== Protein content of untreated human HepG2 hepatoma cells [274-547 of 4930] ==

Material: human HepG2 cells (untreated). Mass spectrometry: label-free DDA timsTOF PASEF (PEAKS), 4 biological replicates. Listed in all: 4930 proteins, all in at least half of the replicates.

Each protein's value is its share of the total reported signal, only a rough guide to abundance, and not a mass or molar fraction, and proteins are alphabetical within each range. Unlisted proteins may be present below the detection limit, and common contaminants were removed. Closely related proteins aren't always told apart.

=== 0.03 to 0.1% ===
• ABCF1, ATP-binding cassette sub-family F member 1
• ACAA1, 3-ketoacyl-CoA thiolase, peroxisomal
• ACADSB, Short/branched chain specific acyl-CoA dehydrogenase, mitochondrial
• ACAT1, Acetyl-CoA acetyltransferase, mitochondrial
• ACIN1, Apoptotic chromatin condensation inducer in the nucleus
• ACLY, ATP-citrate synthase
• ACOX1, Peroxisomal acyl-coenzyme A oxidase 1
• ACSL4, Long-chain-fatty-acid--CoA ligase 4
• ACSS3, Acyl-CoA synthetase short-chain family member 3, mitochondrial
• ACY1, Aminoacylase-1
• AHCY, Adenosylhomocysteinase
• AHNAK, Neuroblast differentiation-associated protein AHNAK
• AKR1C3, Aldo-keto reductase family 1 member C3
• ALDH1B1, Aldehyde dehydrogenase X, mitochondrial
• ALDH4A1, Delta-1-pyrroline-5-carboxylate dehydrogenase, mitochondrial
• ANXA6, Annexin A6
• APOE, Apolipoprotein E
• ARCN1, Coatomer subunit delta
• ARHGDIA, Rho GDP-dissociation inhibitor 1
• ARPC4, Actin-related protein 2/3 complex subunit 4
• ASGR1, Asialoglycoprotein receptor 1
• ATAD3A, ATPase family AAA domain-containing protein 3A
• ATP5F1D, ATP synthase F(1) complex subunit delta, mitochondrial
• ATP5PO, ATP synthase peripheral stalk subunit OSCP, mitochondrial
• ATP6V1A, V-type proton ATPase catalytic subunit A
• BAG2, BAG family molecular chaperone regulator 2
• BAX, Apoptosis regulator BAX
• BCAM, Basal cell adhesion molecule
• BCKDHB, 2-oxoisovalerate dehydrogenase subunit beta, mitochondrial
• BLVRA, Biliverdin reductase A
• CAD, Multifunctional protein CAD
• CALD1, Caldesmon
• CALU, Calumenin
• CAPZB, F-actin-capping protein subunit beta
• CARHSP1, Calcium-regulated heat-stable protein 1
• CBX3, Chromobox protein homolog 3
• CCT4, T-complex protein 1 subunit delta
• CCT8, T-complex protein 1 subunit theta
• CDS2, Phosphatidate cytidylyltransferase 2
• CENPV, Centromere protein V
• CKB, Creatine kinase B-type
• CLIC1, Chloride intracellular channel protein 1
• COPB1, Coatomer subunit beta
• COPB2, Coatomer subunit beta'
• COPG1, Coatomer subunit gamma-1
• CORO1C, Coronin-1C
• CPNE1, Copine-1
• CRAT, Carnitine O-acetyltransferase
• CSE1L, Exportin-2
• CSNK2A1, Casein kinase II subunit alpha
• CTSD, Cathepsin D
• CUL1, Cullin-1
• CWC15, Spliceosome-associated protein CWC15 homolog
• CYB5R3, NADH-cytochrome b5 reductase 3
• DBN1, Drebrin
• DCXR, L-xylulose reductase
• DDB1, DNA damage-binding protein 1
• DDOST, Dolichyl-diphosphooligosaccharide--protein glycosyltransferase 48 kDa subunit
• DDX18, ATP-dependent RNA helicase DDX18
• DDX21, Nucleolar RNA helicase 2
• DDX5, Probable ATP-dependent RNA helicase DDX5
• DHX15, ATP-dependent RNA helicase DHX15
• DLST, Dihydrolipoyllysine-residue succinyltransferase component of 2-oxoglutarate dehydrogenase complex, mitochondrial
• DNAJB1, DnaJ homolog subfamily B member 1
• DPYSL2, Dihydropyrimidinase-related protein 2
• DTYMK, Thymidylate kinase
• DYNC1H1, Cytoplasmic dynein 1 heavy chain 1
• DYNC1I2, Cytoplasmic dynein 1 intermediate chain 2
• EBNA1BP2, Probable rRNA-processing protein EBP2
• ECH1, Delta(3,5)-Delta(2,4)-dienoyl-CoA isomerase, mitochondrial
• EIF2S1, Eukaryotic translation initiation factor 2 subunit 1
• EIF2S2, Eukaryotic translation initiation factor 2 subunit 2
• EIF2S3, Eukaryotic translation initiation factor 2 subunit 3
• EIF3C, Eukaryotic translation initiation factor 3 subunit C
• EIF3F, Eukaryotic translation initiation factor 3 subunit F
• EIF4A3, Eukaryotic initiation factor 4A-III
• EIF4G1, Eukaryotic translation initiation factor 4 gamma 1
• EIF5A, Eukaryotic translation initiation factor 5A-1
• ELAVL1, ELAV-like protein 1
• EPB41, Protein 4.1
• EPHX1, Epoxide hydrolase 1
• EPRS1, Bifunctional glutamate/proline--tRNA ligase
• EPS8L2, Epidermal growth factor receptor kinase substrate 8-like protein 2
• EZR, Ezrin
• FARSA, Phenylalanine--tRNA ligase alpha subunit
• FAU, Ubiquitin-like FUBI-ribosomal protein eS30 fusion protein
• FBL, rRNA 2'-O-methyltransferase fibrillarin
• FDFT1, Squalene synthase
• FEN1, Flap endonuclease 1
• FH, Fumarate hydratase, mitochondrial
• FKBP4, Peptidyl-prolyl cis-trans isomerase FKBP4
• FSCN1, Fascin
• FUS, RNA-binding protein FUS
• G6PD, Glucose-6-phosphate 1-dehydrogenase
• GAA, Lysosomal alpha-glucosidase
• GLG1, Golgi apparatus protein 1
• GORASP2, Golgi reassembly-stacking protein 2
• GOT1, Aspartate aminotransferase, cytoplasmic
• GSR, Glutathione reductase, mitochondrial
• GSTK1, Glutathione S-transferase kappa 1
• GSTO1, Glutathione S-transferase omega-1
• HADH, Hydroxyacyl-coenzyme A dehydrogenase, mitochondrial
• HADHB, Trifunctional enzyme subunit beta, mitochondrial
• HDGF, Hepatoma-derived growth factor
• HIBADH, 3-hydroxyisobutyrate dehydrogenase, mitochondrial
• HINT1, Adenosine 5'-monophosphoramidase HINT1
• HLA-A, HLA class I histocompatibility antigen, A alpha chain
• HMGB1, High mobility group protein B1
• HMGB2, High mobility group protein B2
• HNRNPR, Heterogeneous nuclear ribonucleoprotein R
• HSD17B4, Peroxisomal multifunctional enzyme type 2
• HSPH1, Heat shock protein 105 kDa
• ICAM1, Intercellular adhesion molecule 1
• IGF2BP2, Insulin-like growth factor 2 mRNA-binding protein 2
• IMMT, MICOS complex subunit MIC60
• IPO4, Importin-4
• KARS1, Lysine--tRNA ligase
• KHDRBS1, KH domain-containing, RNA-binding, signal transduction-associated protein 1
• KIF5B, Kinesin-1 heavy chain
• KPNA2, Importin subunit alpha-1
• KTN1, Kinectin
• LAP3, Cytosol aminopeptidase
• LARP1, La-related protein 1
• LASP1, LIM and SH3 domain protein 1
• LMAN1, Protein ERGIC-53
• LMNB2, Lamin-B2
• LMO7, LIM domain only protein 7
• LRCH3, DISP complex protein LRCH3
• LSM2, U6 snRNA-associated Sm-like protein LSm2
• LSM3, U6 snRNA-associated Sm-like protein LSm3
• LUC7L2, Putative RNA-binding protein Luc7-like 2
• MAP4, Microtubule-associated protein 4
• MCM2, DNA replication licensing factor MCM2
• MCM7, DNA replication licensing factor MCM7
• MOGS, Mannosyl-oligosaccharide glucosidase
• MPST, 3-mercaptopyruvate sulfurtransferase
• MRPL4, Large ribosomal subunit protein uL4m
• MRPL45, Large ribosomal subunit protein mL45
• NACA, Nascent polypeptide-associated complex subunit alpha, muscle-specific form
• NAP1L4, Nucleosome assembly protein 1-like 4
• NDUFS1, NADH-ubiquinone oxidoreductase 75 kDa subunit, mitochondrial
• NDUFS3, NADH dehydrogenase [ubiquinone] iron-sulfur protein 3, mitochondrial
• NOL6, Nucleolar protein 6
• NOLC1, Nucleolar and coiled-body phosphoprotein 1
• NOP2, 28S rRNA (cytosine(4447)-C(5))-methyltransferase
• NOP56, Nucleolar protein 56
• NOP58, Nucleolar protein 58
• NSDHL, Sterol-4-alpha-carboxylate 3-dehydrogenase, decarboxylating
• NUMA1, Nuclear mitotic apparatus protein 1
• NUP85, Nuclear pore complex protein Nup85
• PA2G4, Proliferation-associated protein 2G4
• PARK7, Parkinson disease protein 7
• PC, Pyruvate carboxylase, mitochondrial
• PCNP, PEST proteolytic signal-containing nuclear protein
• PDCD5, Programmed cell death protein 5
• PDCD6IP, Programmed cell death 6-interacting protein
• PDHA1, Pyruvate dehydrogenase E1 component subunit alpha, somatic form, mitochondrial
• PDHB, Pyruvate dehydrogenase E1 component subunit beta, mitochondrial
• PDXDC1, Pyridoxal-dependent decarboxylase domain-containing protein 1
• PLEC, Plectin
• PLEKHA7, Pleckstrin homology domain-containing family A member 7
• POLR2A, DNA-directed RNA polymerase II subunit RPB1
• POR, NADPH--cytochrome P450 reductase
• PPP1R8, Nuclear inhibitor of protein phosphatase 1
• PRDX3, Thioredoxin-dependent peroxide reductase, mitochondrial
• PRDX6, Peroxiredoxin-6
• PSMA3, Proteasome subunit alpha type-3
• PSMA6, Proteasome subunit alpha type-6
• PSMB1, Proteasome subunit beta type-1
• PSMB5, Proteasome subunit beta type-5
• PSMC1, 26S proteasome regulatory subunit 4
• PSMC3, 26S proteasome regulatory subunit 6A
• PSMC5, 26S proteasome regulatory subunit 8
• PSMD2, 26S proteasome non-ATPase regulatory subunit 2
• PSMD4, 26S proteasome non-ATPase regulatory subunit 4
• PSMD6, 26S proteasome non-ATPase regulatory subunit 6
• PSME1, Proteasome activator complex subunit 1
• PSPC1, Paraspeckle component 1
• PYCR1, Pyrroline-5-carboxylate reductase 1, mitochondrial
• RAB7A, Ras-related protein Rab-7a
• RANBP3, Ran-binding protein 3
• RAVER1, Ribonucleoprotein PTB-binding 1
• RBM14, RNA-binding protein 14
• RBM3, RNA-binding protein 3
• RCC1, Regulator of chromosome condensation
• RCN2, Reticulocalbin-2
• RPL11, Large ribosomal subunit protein uL5
• RPL12, Large ribosomal subunit protein uL11
• RPL17, Large ribosomal subunit protein uL22
• RPL19, Large ribosomal subunit protein eL19
• RPL22, Large ribosomal subunit protein eL22
• RPL23A, Large ribosomal subunit protein uL23
• RPL24, Large ribosomal subunit protein eL24
• RPL27A, Large ribosomal subunit protein uL15
• RPL36, Large ribosomal subunit protein eL36
• RPL38, Large ribosomal subunit protein eL38
• RPL5, Large ribosomal subunit protein uL18
• RPL8, Large ribosomal subunit protein uL2
• RPLP0, Large ribosomal subunit protein uL10
• RPLP2, Large ribosomal subunit protein P2
• RPN2, Dolichyl-diphosphooligosaccharide--protein glycosyltransferase subunit 2
• RPRD1B, Regulation of nuclear pre-mRNA domain-containing protein 1B
• RPS12, Small ribosomal subunit protein eS12
• RPS15A, Small ribosomal subunit protein uS8
• RPS19, Small ribosomal subunit protein eS19
• RPS2, Small ribosomal subunit protein uS5
• RPS24, Small ribosomal subunit protein eS24
• RPS4X, Small ribosomal subunit protein eS4, X isoform
• RPS9, Small ribosomal subunit protein uS4
• RTN4, Reticulon-4
• RUVBL1, RuvB-like 1
• RUVBL2, RuvB-like 2
• SAFB, Scaffold attachment factor B1
• SAMHD1, Deoxynucleoside triphosphate triphosphohydrolase SAMHD1
• SART3, Spliceosome associated factor 3, U4/U6 recycling protein
• SCFD1, Sec1 family domain-containing protein 1
• SEC13, Protein SEC13 homolog
• SEC23A, Protein transport protein Sec23A
• SEC31A, Protein transport protein Sec31A
• SEPTIN11, Septin-11
• SEPTIN9, Septin-9
• SET, Protein SET
• SF3A1, Splicing factor 3A subunit 1
• SF3B1, Splicing factor 3B subunit 1
• SHMT2, Serine hydroxymethyltransferase, mitochondrial
• SLC1A5, Neutral amino acid transporter B(0)
• SLC25A1, Tricarboxylate transport protein, mitochondrial
• SLC25A11, Mitochondrial 2-oxoglutarate/malate carrier protein
• SLC25A3, Solute carrier family 25 member 3
• SMC1A, Structural maintenance of chromosomes protein 1A
• SMU1, WD40 repeat-containing protein SMU1
• SNRPA, U1 small nuclear ribonucleoprotein A
• SNX5, Sorting nexin-5
• SON, Protein SON
• SORD, Sorbitol dehydrogenase
• SPATS2L, SPATS2-like protein
• SRPRB, Signal recognition particle receptor subunit beta
• SRSF3, Serine/arginine-rich splicing factor 3
• SSBP1, Single-stranded DNA-binding protein, mitochondrial
• SSR4, Translocon-associated protein subunit delta
• ST13, Hsc70-interacting protein
• STAU1, Double-stranded RNA-binding protein Staufen homolog 1
• STMN1, Stathmin
• SYNCRIP, Heterogeneous nuclear ribonucleoprotein Q
• TARDBP, TAR DNA-binding protein 43
• TFRC, Transferrin receptor protein 1
• TLN1, Talin-1
• TM9SF4, Transmembrane 9 superfamily member 4
• TOP1, DNA topoisomerase 1
• TPM4, Tropomyosin alpha-4 chain
• TPP1, Tripeptidyl-peptidase 1
• TUBA1C, Tubulin alpha-1C chain
• TUBB3, Tubulin beta-3 chain
• U2AF2, Splicing factor U2AF 65 kDa subunit
• UBTF, Nucleolar transcription factor 1
• UBXN4, UBX domain-containing protein 4
• UQCRB, Cytochrome b-c1 complex subunit 7
• UQCRC1, Cytochrome b-c1 complex subunit 1, mitochondrial
• UQCRC2, Cytochrome b-c1 complex subunit 2, mitochondrial
• USO1, General vesicular transport factor p115
• UTRN, Utrophin
• VAMP3, Vesicle-associated membrane protein 3
• VAPA, Vesicle-associated membrane protein-associated protein A
• VARS1, Valine--tRNA ligase
• VASP, Vasodilator-stimulated phosphoprotein
• VDAC1, Non-selective voltage-gated ion channel VDAC1
• VDAC2, Non-selective voltage-gated ion channel VDAC2
• VIL1, Villin-1
• WDR46, WD repeat-containing protein 46
• XRCC5, X-ray repair cross-complementing protein 5
• XRN2, 5'-3' exoribonuclease 2
• YWHAG, 14-3-3 protein gamma
• YWHAH, 14-3-3 protein eta
• ZCCHC3, Zinc finger CCHC domain-containing protein 3